NPSN11 (Novel plant SNARE 11) in Arabidopsis thaliana

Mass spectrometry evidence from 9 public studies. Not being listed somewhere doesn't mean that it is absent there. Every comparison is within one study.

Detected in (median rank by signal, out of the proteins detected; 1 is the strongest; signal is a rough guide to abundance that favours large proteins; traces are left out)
whole plant	no. 3700 of 10000 (1 study)
seedling	no. 2800 of 4900 (2 studies, 1700 to 3900)

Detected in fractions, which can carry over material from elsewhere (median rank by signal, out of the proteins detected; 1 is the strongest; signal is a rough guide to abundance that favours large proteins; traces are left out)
cultured cells, clathrin-coated vesicles	no. 1000 of 3400 (1 study)
root, plasma membrane	no. 1300 of 4800 (1 study)

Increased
seeds of Arabidopsis thaliana accession Cvi-0 | imbibed (48 h) vs after-ripened seeds, monosomal fraction | 7-fold (n=3)
Arabidopsis thaliana plants | nitrogen starvation vs control with nitrogen, in atg5 knockout | 2.7-fold (n=4)
Arabidopsis thaliana plants | nitrogen starvation vs control with nitrogen, in atg7 knockout | 2.8-fold (n=4)

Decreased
seeds of Arabidopsis thaliana accession Cvi-0 vs seeds of Arabidopsis thaliana accession Col-0 | Cvi-0 vs Col-0, imbibed seeds, monosomal fraction | 8.6-fold (n=3)
seeds of Arabidopsis thaliana accession Cvi-0 vs seeds of Arabidopsis thaliana accession Col-0 | Cvi-0 vs Col-0, imbibed seeds, polysomal fraction | 2.7-fold (n=3)

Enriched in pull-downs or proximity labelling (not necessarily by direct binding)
streptavidin pull-downs from roots of Arabidopsis thaliana seedlings fed biotin | CASP1-TurboID vs cytosolic TurboID | 11-fold (n=3)
streptavidin pull-downs from 5-day-old Arabidopsis thaliana whole seedlings | TurboID-YFP-LTI6b pull-down vs no-bait background control, in Col-0 | quantified only in Col-0 LTI6b bait (n=3)
streptavidin pull-downs from 5-day-old Arabidopsis thaliana whole seedlings | TurboID-YFP-LTI6b pull-down vs no-bait background control, in cesa3je5 | quantified only in je5 LTI6b bait (n=3)
streptavidin pull-downs from biotin-treated Col-0 seedlings expressing TurboID-YFP-LTI6b vs streptavidin pull-downs from biotin-treated Col-0 seedlings without TurboID construct | TurboID-YFP-LTI6b pull-down vs untagged Col-0 background | quantified only in LTI6b in Col-0 (n=3)
streptavidin pull-downs from biotin-treated rhm1-1 mutant seedlings expressing TurboID-YFP-LTI6b vs streptavidin pull-downs from biotin-treated rhm1-1 mutant seedlings without TurboID construct | TurboID-YFP-LTI6b pull-down vs untagged rhm1-1 background | quantified only in LTI6b in rhm1-1 (n=3)